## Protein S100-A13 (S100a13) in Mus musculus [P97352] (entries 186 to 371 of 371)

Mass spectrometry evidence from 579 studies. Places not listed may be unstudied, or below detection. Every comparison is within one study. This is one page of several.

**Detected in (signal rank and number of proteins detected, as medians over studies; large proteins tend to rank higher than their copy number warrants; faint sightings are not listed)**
thalamus | rank 2800 of 8800 (1 study)
prefrontal cortex | rank 2200 of 5600 (4 studies, 1800 to 2900)
pulmonary artery smooth muscle cells | rank 1400 of 2200 (1 study)
tibialis anterior muscle | rank 1400 of 2000 (1 study)
bone marrow pro/pre-B cells | rank 2000 of 4200 (1 study)
fetal liver HSPCs | rank 1800 of 3300 (1 study)
KPK cells | rank 1900 of 3700 (1 study)
dentate gyrus | rank 1900 of 3800 (2 studies, 1600 to 2200)
muscle | rank 1900 of 3500 (2 studies, 1300 to 2400)
B cells | rank 2200 of 4700 (2 studies, 1600 to 2800)
gastrocnemius muscle | rank 2000 of 4100 (3 studies, 1300 to 2200)
pancreas | rank 2800 of 7400 (2 studies, 2300 to 3200)
heart infarct border zone | rank 1700 of 2900 (1 study)
embryonic stem cells | rank 2500 of 5900 (8 studies, middle half 2000 to 3000)
colon epithelium (Mus musculus with Citrobacter rodentium) | rank 2600 of 6300 (1 study)
blood progenitor cells | rank 3000 of 8300 (1 study)
mammary xenograft tumor (Homo sapiens with Mus musculus) | rank 3000 of 8100 (1 study)
C2C12 cells | rank 2600 of 6100 (2 studies, 730 to 4500)
RAW264.7 cells (Mus musculus with Streptococcus suis) | rank 1800 of 2800 (1 study)
spinal cord macrophages | rank 3100 of 8400 (1 study)
Th2 cells | rank 2900 of 7200 (2 studies, 1900 to 3900)
forepaw | rank 2000 of 3500 (1 study)
B16 cells | rank 2600 of 5600 (1 study)
colon (Mus musculus with Citrobacter rodentium) | rank 2400 of 4700 (1 study)
LLC cells | rank 2600 of 5500 (1 study)
corpus callosum | rank 2500 of 5100 (2 studies, 1300 to 3700)
ML-1 cells | rank 3000 of 7000 (1 study)
alveolar type 2 cells | rank 2200 of 3700 (1 study)
kidney tubules | rank 2800 of 6100 (2 studies, 1800 to 3700)
Hoxb8 progenitor cells | rank 2500 of 4800 (1 study)
retina | rank 2800 of 6100 (2 studies, 2200 to 3400)
mIMCD3 cells | rank 2700 of 5400 (1 study)
lymph node T cells | rank 3100 of 7000 (1 study)
forebrain excitatory neurons | rank 2700 of 4700 (1 study)
lung fibroblasts | rank 3300 of 7100 (1 study)
neuroblastoma tumor | rank 3600 of 8200 (2 studies, 3400 to 3900)
testis | rank 3800 of 8900 (2 studies, 2900 to 4700)
activated B cells | rank 3600 of 7800 (2 studies, 3300 to 3900)
Ba/F3 cells | rank 3000 of 5300 (2 studies, 2800 to 3100)
back skin | rank 2500 of 3600 (1 study)
alveolar macrophages | rank 2700 of 4000 (1 study)
liver endothelial cells | rank 2800 of 4100 (1 study)
thoracic aorta | rank 3000 of 4400 (2 studies, 540 to 5500)
neural retina | rank 3400 of 5300 (1 study)
J774A.1 cells | rank 3700 of 5900 (1 study)
hippocampal neurons | rank 4100 of 7300 (2 studies, 3900 to 4300)
N9 microglia | rank 3800 of 6300 (1 study)
paw skin | rank 4000 of 6900 (2 studies)
MIN6 cells | rank 3600 of 5600 (2 studies, 1500 to 5800)
B16-F10 cells | rank 4200 of 7400 (1 study)
Neuro-2a cells | rank 4200 of 7200 (2 studies, 4000 to 4500)
anterior presomitic mesoderm | rank 4400 of 7800 (1 study)
gonadal adipose tissue | rank 4100 of 6400 (1 study)
NSC-34 cells | rank 4100 of 6300 (1 study)
posterior presomitic mesoderm | rank 4600 of 7800 (1 study)
IMG microglial cells | rank 4700 of 8100 (1 study)
cortical neurons | rank 4300 of 6900 (1 study)
large intestine | rank 4600 of 7300 (1 study)
somites | rank 4700 of 7800 (1 study)
embryo head | rank 4800 of 7400 (1 study)
hippocampal graft (Homo sapiens with Mus musculus) | rank 5000 of 7600 (1 study)

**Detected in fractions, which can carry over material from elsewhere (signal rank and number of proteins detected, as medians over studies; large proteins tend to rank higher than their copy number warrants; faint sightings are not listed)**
lung, nuclear extract | rank 320 of 7400 (1 study)
bone marrow neutrophils, neutrophil extracellular traps | rank 260 of 4600 (1 study)
gonadal white adipocytes, culture medium | rank 400 of 6900 (1 study)
cytotoxic T cells, culture medium | rank 150 of 1000 (1 study)
bone marrow neutrophils, neutrophil extracellular traps (Mus musculus with SFTS virus) | rank 380 of 4200 (1 study)
E0771 LM2 cells, plasma membrane | rank 420 of 3300 (1 study)
bone marrow, cytoplasm | rank 640 of 7300 (1 study)
lung, insoluble fraction | rank 350 of 2000 (1 study)
MC3T3-E1 cells, matrix vesicles | rank 340 of 1600 (1 study)
brain microvessels, microvascular fragments | rank 850 of 9100 (1 study)
hippocampus, synaptosomes | rank 570 of 4000 (2 studies, 370 to 780)
adipocytes, extracellular vesicles | rank 410 of 1800 (1 study)
striatum, synaptic membranes | rank 490 of 2400 (1 study)
liver, nuclear extract | rank 830 of 6500 (1 study)
mesothelial cells, cytosol | rank 690 of 4200 (1 study)
small intestinal epithelial cells, cytosol | rank 800 of 4900 (1 study)
lung, soluble fraction | rank 510 of 1900 (1 study)
iKras PDAC cells, OOPS organic phase | rank 680 of 2800 (1 study)
8661 pancreatic cancer cells, culture medium | rank 670 of 2600 (1 study)
skeletal muscle, soluble fraction | rank 780 of 3100 (1 study)
kidney, nuclear extract | rank 1200 of 7200 (1 study)
inferior colliculus, synaptosome-enriched P2 fraction | rank 1000 of 4700 (1 study)
astrocytes, culture medium | rank 900 of 3400 (1 study)
brain, extracellular vesicles | rank 1000 of 3700 (1 study)
brown adipose tissue, mitochondria | rank 1300 of 4300 (1 study)
embryonic stem cells, chromatin | rank 2000 of 7900 (1 study)

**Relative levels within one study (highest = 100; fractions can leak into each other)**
glomerular endothelial cells 100, podocytes 10, mesangial cells 10
tendon 100, muscle-tendon junction 35, skeletal muscle 20
BV-2 cells 100, microglia 41, cultured microglia 13
heart 100, skeletal muscle 47, subcutaneous white adipose tissue 31, bone marrow 28, down to stomach 10
dorsal root ganglion 100, sciatic nerve 76, dorsal spinal cord 44, paw skin 16
fractions of 4T1 cells: 2800 g pellet 100, large extracellular vesicles 62, small extracellular vesicles 41, motile vesicles 24, down to blebbisomes 18

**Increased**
secreted proteins in concentrated culture supernatant of mouse 9091 pancreatic cancer cells | trametinib plus nintedanib (3 days) vs untreated | 2× (n=3)
secreted proteins in concentrated culture supernatant of mouse 9091 pancreatic cancer cells | trametinib plus nintedanib (7 days) vs untreated | 2.8× (n=3)
splenic follicular B cells from mice, sorted and activated in culture with anti-IgM and IL-4 for 24 h | Myc knockout vs control | 2.5× (n=3)
primary B cells from mouse lymph nodes | activated vs naive | 2.7× (n=3)
mouse Ba/F3 cells expressing FLT3-ITD with the insertion in the juxtamembrane domain | quizartinib (24 h) vs untreated | 1.9× (n=4)
mouse Ba/F3 cells expressing FLT3-ITD with the insertion in the tyrosine kinase domain | quizartinib (24 h) vs untreated | 1.7× (n=4)
single pre-implantation mouse embryos | mTOR inhibitor (5 days) vs normal E4.5 | 5× (n=4)
single pre-implantation mouse embryos | FOXO inhibitor vs none, both under mTOR inhibitor for 2 days | 2.9× (n=5)
single pre-implantation mouse embryos | FOXO inhibitor vs none, both under mTOR inhibitor for 5 days | 1.8× (n=4)
sorted CD45-intermediate B220-intermediate IgM-negative pro- and pre-B cell precursors from bone marrow of mice | leukemia with heterozygous mutant IL7R vs control pro/pre-B cells | 2.1× (n=3)
brain of C57BL/6J mice | 4 weeks vs 1 week of age | 1.8× (n=9)
brown adipose tissue of mice | 12 weeks high-fat diet vs chow diet, in wild type | 1.7× (n=4)
cultured Kras-driven mouse cancer cells (PMXS vector control line) | 24 h starvation vs untreated | 1.3× (n=3)
cortex of E15.5 mouse embryos | Yamanaka factor induction (i4F-NES) vs control | 4.3× (n=4)
mouse E14Tg2a embryonic stem cells | 2iL to serum/LIF for 1 day vs 2iL | quantified only in SL day 1 (n=3)
46C mouse embryonic stem cells | 2i + LIF medium vs serum + LIF medium | 4.4× (n=2)
mouse EPP2 pancreatic cancer cells with doxycycline-induced Cas9 | 50 nM rapamycin (40 h) vs DMSO in Ctu1 knockout cells | 1.9× (n=5)
mouse EPP2 pancreatic cancer cells with doxycycline-induced Cas9 | 50 nM rapamycin (40 h) vs DMSO in Elp3 knockout cells | 1.5× (n=5)
hearts of mice | AAV wild-type Rbm20 vs PBS, in wild-type mice | 1.8× (n=4)
hippocampus of female mice | Tg-SwDI vs wild type, both placebo treated | 1.4× (n=4)
mouse HL-1 cardiomyocyte cells | hypoxia (10% O2) 48 h vs normoxia | 2.1× (n=3)
neutrophils differentiated from mouse Hoxb8 cells for 4 days vs mouse Hoxb8 cell-derived progenitors, before differentiation | day 4 neutrophils vs day 0 progenitors, control cells | 6.4× (n=3)
kidney of adult mice | unilateral ureteral obstruction vs sham operation | 5.2× (n=5)
kidney of male mice | ischemia-reperfusion injury vs sham, both on control diet | 1.5× (n=3)
liver of male C57BL/6 mice | NPLC0393 vs no NPLC0393, both with CCl4 | 1.4× (n=3)
liver of C57BL/6J mice | 4 weeks vs 1 week of age | 1.8× (n=10)
cultured primary mouse mast cells | IL-4 vs untreated | 1.8× (n=4)
cultured primary mouse mast cells | IgE and IL-4 vs untreated | 2.2× (n=4)
cultured primary mouse mast cells | IgE and IL-33 vs untreated | 1.8× (n=4)
cultured primary mouse mast cells | IL-4 and IL-33 vs untreated | 2× (n=4)
cultured primary mouse mast cells | IgE, IL-4 and IL-33 vs untreated | 1.9× (n=4)
matrix vesicles isolated from extracellular matrix of MC3T3-E1 mouse osteoblast cultures | day 21 vs day 7 of osteogenic differentiation | 1.5× (n=3)
neural retina of mice at postnatal day 18 | rd10 (vehicle-treated) vs normal C57BL/6J | 2.1× (n=4)
pancreatic islets of female mice | beta-cell Vps41 knockout vs floxed control | 2.1× (n=3)
retinas of young adult C57BL/6J mice raised in the dark until P28 then in cyclic light | rd10 retinal degeneration vs wild type | 2.2× (n=6)
sciatic nerve of C57BL/6J mice | 14-week-old vs 4-week-old females | 1.8× (n=3)
superior mesenteric artery of 14-week-old mice | smooth muscle-specific LRP1 knockout vs wild type | 13× (n=4)

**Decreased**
3T3-L1 adipocytes differentiated in culture | Lactobacillus reuteri lysate vs untreated, day 8 of differentiation | 2.4× (n=4)
adipocyte-derived extracellular vesicles from epididymal white adipose tissue of male C57BL/6J mice, isolated by ultracentrifugation | obese vs lean mice, ultracentrifugation-isolated AdEVs | 2.2× (n=4)
primary B cells from mouse lymph nodes, activated in culture | LPS + IL-4 stimulation vs naive | 2.6× (n=3)
CD19+ B cells sorted from lymph nodes of adult C57BL/6 mice | LPS and IL-4 (24 h) vs naive | 1.7× (n=3)
primary CD4+ T cells from mice transduced with a Foxk1 vector vs primary CD4+ T cells from mice transduced with an empty vector | FOXK1 overexpression vs empty vector, both activated with CD3/CD28 for 48 h | 1.9× (n=4)
primary CD4+ T cells from mice transduced with an empty vector | CD3/CD28 activation for 24 h vs non-stimulated, empty vector | 2.4× (n=4)
primary CD4+ T cells from mice transduced with an empty vector | CD3/CD28 activation for 48 h vs non-stimulated, empty vector | 2.5× (n=4)
CD8+ T cells from wild-type mice | CD3/CD28 stimulation for 48 h vs not stimulated, Foxk1 knockout | 8.5× (n=4)
EpCAM+ colonic epithelial cells sorted from distal colon of C57BL/6 mice | wild-type C. rodentium-attached cells (6 dpi) vs uninfected | 2.4× (n=3)
EpCAM+ colonic epithelial cells sorted from distal colon of C57BL/6 mice | CRM12 C. rodentium-attached cells (6 dpi) vs uninfected | 2.6× (n=3)
mouse embryonic stem cells (E14TG2a) differentiated towards epiblast-like cells | 24 h of epiblast-like cell induction vs untreated | 1.7× (n=4)
mouse embryonic stem cells (E14TG2a) differentiated towards epiblast-like cells | 48 h of epiblast-like cell induction vs untreated | 14× (n=4)
female 1.8 XX mouse embryonic stem cells | XO vs XX wild type | 2.3× (n=6)
mouse embryonic stem cell lines cultured in 2i medium without feeders | NOD vs B6 strain background | 1.4× (n=9)
epiblast-like cells differentiated for 48 h from mouse J1 embryonic stem cells vs naive mouse J1 embryonic stem cells cultured in 2i/LIF | epiblast-like cells (48 h differentiation) vs naive embryonic stem cells, both wild type | 3.3× (n=3)
epididymal visceral white adipose tissue of mice | 8 weeks high-fat diet vs 8 weeks regular chow | 1.6× (n=5)
epididymal visceral white adipose tissue of mice | 4 weeks high-fat diet then 4 weeks chow vs 8 weeks regular chow | 1.9× (n=5)
femoral diaphysis of C57BL/6J mice flown on the International Space Station | microgravity vs artificial 1 g, both during spaceflight | 1.9× (n=5)
organotypic hippocampal slice cultures from C57BL/6 mouse pups | Sindbis-eGFP vector (72 h) vs PBS injection | quantified only in PBS 72 h (n=6)
Slc33a1 knockout KPK mouse lung cancer cells | Slc33a1 knockout with empty vector vs Slc33a1 cDNA add-back | 1.6× (n=3)
liver of mice | liver-specific Lonp1 knockout vs wild type | 3.5× (n=3)
cytoplasmic fraction of livers from 3-month-old C57BL/6 mice | hepatocyte-specific Atg7 knockout vs control | 1.8×
mouse MBEC4 brain microvascular endothelial cells | low arginine vs normal arginine medium, both with DMSO | 1.7× (n=3)
mouse MBEC4 brain microvascular endothelial cells | low arginine vs normal arginine medium, both with GCN2iB | 1.5× (n=3)
naive CD4+ T cells purified from spleens of mice | 24 h activation with anti-CD3/CD28 vs resting, young mice | 3.6× (n=3)
mouse NIH-3T3 fibroblasts | valinomycin vs vehicle | 7.4× (n=3)
sorted blood reticulocytes of mice | Ube2h conditional knockout vs wild type | 1.7× (n=3)
sciatic nerve tissue of adult mice | low-pain neuromas vs uninjured intact nerves | 1.5× (n=6)
sciatic nerve tissue of adult mice | high-pain neuromas vs uninjured intact nerves | 1.6× (n=6)
back skin of mice | old vs young | 1.4× (n=4)

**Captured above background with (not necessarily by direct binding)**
streptavidin pull-downs of biotinylated proteins from cortex of adult mice with astrocyte-specific AAV expression | astrocyte TurboID pull-down vs tdTomato control pull-down, both PBS-injected | 3.5× (n=3)
chromatin immunoprecipitates from formaldehyde-crosslinked lung of C57BL/6N mice | CLOCK pull-down vs IgG control, ZT4 | 3.8× (n=3)

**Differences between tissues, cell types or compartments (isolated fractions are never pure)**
extracellular vesicles from mouse 4T1 breast cancer cells | MoVes vs large EVs | 2.6× lower (n=3)
Mus musculus | isolated brain endothelial cells vs full brain tissue | 3.3× higher (n=4)
Mus musculus | GFP-positive interneurons vs GFP-negative cells, both from sham mice | 2.5× higher (n=6)
Mus musculus | GFP-positive interneurons vs GFP-negative cells, both sham | 2.4× higher (n=6)
Mus musculus | dorsal spinal cord vs dorsal root ganglia | 2.2× lower (n=6)
Mus musculus | cranial vs spinal motor neurons, both untreated at 0 h | 3.6× higher (n=2)
Mus musculus nuclear extract | kidney vs liver, ZT4 | 1.7× lower (n=3)
Mus musculus nuclear extract | kidney vs liver, ZT7 | 2.6× lower (n=3)
Mus musculus nuclear extract | kidney vs liver, ZT10 | 3.2× lower (n=3)
heart tissue of mice | left atrium vs left ventricle | 1.8× lower (n=3)
Mus musculus liver | pericentric heterochromatin vs whole nuclei, liver | quantified only in liver nuclei (n=3)
Mus musculus nuclear extract | lung vs liver, ZT10 | 3.5× higher (n=3)
Mus musculus | mesangial cells vs endothelial cells | 10× lower (n=5)
Mus musculus | pDC vs cDC2 | 4.6× higher (n=4)
Mus musculus | podocytes vs endothelial cells | 10× lower (n=5)
Mus musculus | preCFU-E vs preMegE, both wild type | 2× lower (n=3)
Mus musculus | epithelial cell-enriched fraction vs whole jejunum tissue | 1.7× lower (n=9)
Mus musculus T-cell blasts | CD8+ vs CD4+ T-cell blast lysate | 3× lower (n=3)
soleus muscle of mice, dissected into parts | tendon vs central muscle | 4.8× higher (n=4)
soleus muscle of mice, dissected into parts | tendon vs muscle-tendon junction | 2.8× higher (n=4)

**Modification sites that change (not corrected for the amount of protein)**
S32 phosphorylation (P97352): mouse 3T3-L1 adipocytes differentiated in culture | dexamethasone vs untreated, both insulin-stimulated | 1.6× higher (n=4)
S32 phosphorylation (P97352): mouse 3T3-L1 adipocytes differentiated in culture | dexamethasone vs untreated, both unstimulated | 1.6× higher (n=4)
S32 phosphorylation (P97352): liver of mice | long-acting glucagon analogue vs vehicle, wild type on high-fat diet | 7.2× higher (n=4)
S32 phosphorylation (P97352): muscle bundles of mice | compound 258 (2 h) vs vehicle (2 h) | 2.5× higher (n=5)